# GATAD2B GATA zinc finger domain containing 2B, Bos taurus [E1BDU9]

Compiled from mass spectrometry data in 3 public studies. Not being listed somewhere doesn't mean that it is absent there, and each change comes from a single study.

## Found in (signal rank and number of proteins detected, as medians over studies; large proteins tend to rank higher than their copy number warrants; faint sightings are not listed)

MDBK cells; #1900 of 3100 (1 study)
MDBK cells (Bos taurus with Caprine alphaherpesvirus 1); #1900 of 3100 (1 study)
testis; #2400 of 4400 (1 study)
myoblasts; #3100 of 4800 (1 study)